Mus musculus Inositol polyphosphate 5-phosphatase K (Inpp5k) [Q8C5L6]

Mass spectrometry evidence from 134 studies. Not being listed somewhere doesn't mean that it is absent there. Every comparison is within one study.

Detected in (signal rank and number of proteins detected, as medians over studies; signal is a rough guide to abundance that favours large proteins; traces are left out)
* spinal cord macrophages [no. 1200 of 8400 (1 study)]
* mini-oocytes [no. 1700 of 6000 (1 study)]
* glomerular endothelial cells [no. 1500 of 4000 (1 study)]
* muscle [no. 1500 of 3500 (1 study)]
* blood basophils [no. 1500 of 3700 (1 study)]
* primary neurons [no. 2600 of 9200 (1 study)]
* late 1-cell embryo [no. 2000 of 5200 (2 studies, 1700 to 2300)]
* full-grown oocytes [no. 1900 of 4200 (1 study)]
* gonadal adipose tissue [no. 2400 of 6400 (1 study)]
* reticulocytes [no. 1500 of 2700 (1 study)]
* liver sinusoidal endothelial cells [no. 2400 of 6500 (1 study)]
* glomeruli [no. 3000 of 9700 (1 study)]
* late 2-cell embryo [no. 2200 of 5200 (2 studies, 1700 to 2700)]
* MII oocytes [no. 2300 of 5200 (2 studies, 2200 to 2400)]
* glomerulus [no. 2000 of 4000 (1 study)]
* subcutaneous adipose tissue [no. 3100 of 8700 (1 study)]
* brain endothelial cells [no. 2300 of 4900 (4 studies, 960 to 2900)]
* colon [no. 3100 of 8800 (3 studies, 1800 to 5600)]
* thoracic aorta [no. 3000 of 7900 (1 study)]
* nucleus pulposus [no. 2200 of 4300 (1 study)]
* epididymal white adipose tissue [no. 2600 of 5900 (2 studies, 2200 to 3000)]
* visceral adipose tissue [no. 3200 of 8700 (1 study)]
* cortical GFP-negative cells [no. 2300 of 4700 (1 study)]
* lung neutrophils [no. 2300 of 3800 (1 study)]
* liver endothelial cells [no. 2400 of 4100 (1 study)]
* testis [no. 3300 of 7200 (4 studies, 1800 to 5200)]
* cultured microglia [no. 3300 of 7000 (1 study)]
* splenic red pulp macrophages [no. 3200 of 6400 (1 study)]
* round spermatids [no. 3100 of 6100 (2 studies, 2500 to 3800)]
* peritoneal macrophages [no. 3300 of 6800 (1 study)]
* spleen B cells [no. 3200 of 5900 (2 studies, 2000 to 4400)]
* lung fibroblasts [no. 3500 of 7100 (1 study)]
* lung [no. 3400 of 6500 (10 studies, middle half 2100 to 3900)]
* bone marrow inflammatory monocytes [no. 3400 of 6700 (1 study)]
* natural killer cells [no. 2900 of 4600 (2 studies, 2600 to 3100)]
* brown adipose tissue [no. 3500 of 7000 (2 studies, 2900 to 4200)]
* astrocytes [no. 3500 of 6800 (2 studies, 2800 to 4300)]
* T cells [no. 3500 of 6800 (2 studies, 3500 to 3600)]
* cardiomyocytes [no. 3200 of 5500 (1 study)]
* bone marrow neutrophils [no. 2900 of 4200 (1 study)]
* microglia [no. 3600 of 6700 (6 studies, 1500 to 4600)]
* cultured hippocampal neurons [no. 3000 of 4400 (1 study)]
* bone marrow-derived macrophages [no. 3600 of 6300 (5 studies, 2600 to 4400)]
* cortical astrocytes [no. 3600 of 6500 (1 study)]
* subcutaneous white adipose tissue [no. 3600 of 6100 (3 studies, 3100 to 3800)]
* neural retina [no. 3700 of 6200 (2 studies, 3000 to 4300)]
* preosteoclasts [no. 3500 of 5600 (1 study)]
* CD8 T cells [no. 3900 of 6800 (4 studies, 3100 to 4200)]
* sciatic nerve [no. 3900 of 7000 (3 studies, 3800 to 5000)]
* dorsal root ganglion [no. 4300 of 7900 (3 studies, 2800 to 5400)]
* kidney [no. 4100 of 7400 (5 studies, 2700 to 6700)]
* liver [no. 3900 of 6500 (9 studies, middle half 3100 to 4200)]
* CD4+ T cells [no. 4100 of 7100 (5 studies, 3600 to 4400)]
* blood myeloid cells [no. 3800 of 6000 (1 study)]
* spleen [no. 4500 of 8100 (7 studies, 2200 to 4800)]
* heart left ventricle [no. 3600 of 5100 (1 study)]
* cerebral cortex [no. 4400 of 7900 (2 studies, 3700 to 5200)]
* brain [no. 4300 of 7000 (10 studies, middle half 3600 to 4500)]
* B16 cells [no. 3800 of 5600 (1 study)]
* bone marrow [no. 4500 of 7600 (2 studies, 4300 to 4700)]
* retina [no. 4400 of 7300 (1 study)]
* gonadal white adipocytes [no. 4600 of 7600 (1 study)]
* colon epithelial cells [no. 4300 of 6800 (1 study)]
* IMG microglial cells [no. 4700 of 7700 (2 studies, 4000 to 5400)]
* fibroblasts [no. 4800 of 7900 (1 study)]
* embryonic stem cells [no. 4500 of 6900 (2 studies, 3600 to 5400)]
* lymph node T cells [no. 4500 of 7000 (1 study)]
* stomach [no. 4700 of 7400 (2 studies, 4600 to 4700)]
* Th2 cells [no. 4600 of 7200 (1 study)]
* embryonic fibroblasts [no. 5100 of 8600 (2 studies, 4800 to 5500)]
* large intestine [no. 4700 of 7300 (1 study)]
* intestine [no. 5000 of 8000 (1 study)]
* pancreatic cancer cells [no. 4700 of 7100 (1 study)]
* adipose tissue [no. 4500 of 6500 (1 study)]
* thalamus [no. 5400 of 8800 (1 study)]
* striatum [no. 5600 of 8800 (1 study)]
* mammary xenograft tumor (Homo sapiens with Mus musculus) [no. 5400 of 8100 (1 study)]

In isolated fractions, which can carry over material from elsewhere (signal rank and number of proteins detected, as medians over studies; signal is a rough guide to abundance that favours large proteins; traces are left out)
* bone marrow, membranes [no. 1500 of 8500 (1 study)]
* brain microvessels, microvascular fragments [no. 1900 of 9100 (1 study)]
* hippocampus, synaptosomes [no. 2100 of 8100 (1 study)]
* cerebral cortex, synaptosomes [no. 2200 of 8100 (1 study)]
* hippocampus, cytosol [no. 2300 of 7800 (1 study)]

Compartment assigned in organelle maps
* endoplasmic reticulum and golgi apparatus [E14TG2a cells]

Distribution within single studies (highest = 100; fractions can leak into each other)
* glomerular endothelial cells 100, mesangial cells 23, podocytes 20
* late 2-cell embryo 100, late 1-cell embryo 95, 4-cell embryo 89, MII oocytes 73, down to blastocyst 26
* cultured microglia 100, microglia 57, BV-2 cells 5
* gonadal adipose tissue 100, subcutaneous white adipose tissue 67, lung 60, spleen 45, down to kidney 35
* fractions of 4T1 cells: 2800 g pellet 100, motile vesicles 48, large extracellular vesicles 36, blebbisomes 31

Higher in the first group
* primary B cells from mouse lymph nodes, activated in culture; rapamycin vs no rapamycin, both with anti-IgM + anti-CD40 + IL-4: 4x (n=3)
* mouse Ba/F3 cells expressing FLT3-ITD with the insertion in the juxtamembrane domain; quizartinib (24 h) vs untreated: 2x (n=4)
* mouse EPP2 pancreatic cancer cells with doxycycline-induced Cas9; 50 nM rapamycin (40 h) vs DMSO in Ctu1 knockout cells: 2.1x (n=5)
* mouse EPP2 pancreatic cancer cells with doxycycline-induced Cas9; 50 nM rapamycin (40 h) vs DMSO in Elp3 knockout cells: 2x (n=5)
* oocytes isolated from mouse ovaries; postnatal day 5 vs day 2: 1.6x (n=6)
* sorted male germ cells from mouse testis; zygotene vs leptotene spermatocytes: 3x (n=3)
* subcutaneous white adipose tissue of adult male C57BL/6 mice; high-fat diet in low responders vs control diet: 2x (n=5)

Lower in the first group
* primary B cells from mouse lymph nodes; activated vs naive: 2.1x (n=3)
* B cells purified from lymph nodes of adult C57BL/6 mice; anti-CD40 + IL-4 (40 h) vs naive: 1.6x (n=3)
* B cells purified from lymph nodes of adult C57BL/6 mice; anti-IgM + anti-CD40 + IL-4 (40 h) vs naive: 2.1x (n=3)
* B cells purified from lymph nodes of adult C57BL/6 mice; anti-IgM + IL-4 (40 h) vs naive: 2.1x (n=3)
* immortalized adult-derived mouse microglial (IMG) cells; LPS (24 h) vs untreated, in wild type cells: 1.5x (n=3)
* superior mesenteric artery of 14-week-old mice; smooth muscle-specific LRP1 knockout vs wild type: quantified only in wild type (n=4)

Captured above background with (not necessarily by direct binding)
* biotin-phenol proximity-labeled streptavidin pull-downs from AAV-infected primary mouse cortical neurons; APEX2-CDK3 proximity labeling vs control AAV: quantified only in APEX2-CDK3 (n=3)

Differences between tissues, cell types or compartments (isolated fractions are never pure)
* Mus musculus; mesangial cells vs endothelial cells: 4.3x lower (n=5)
* Mus musculus; pDC vs cDC1: 2.7x higher (n=4)
* Mus musculus; pDC vs cDC2: 1.9x higher (n=4)
* Mus musculus; podocytes vs endothelial cells: 5.1x lower (n=5)

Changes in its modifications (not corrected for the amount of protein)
* S301 phosphorylation (Q8C5L6): Erk1-knockout, Erk2-null mouse embryonic stem cells expressing analogue-sensitive Erk2 Q103A and inducible cRAF-ErT2; 4OHT induction of cRAF-ErT2 (2 h) vs non-induced, both with DMSO: 5.5x higher (n=3)
* S301 phosphorylation (Q8C5L6): Erk1-knockout, Erk2-null mouse embryonic stem cells expressing analogue-sensitive Erk2 Q103A and inducible cRAF-ErT2; 1-NM-PP1 vs DMSO pretreatment, both with 4OHT induction: 3.6x lower (n=3)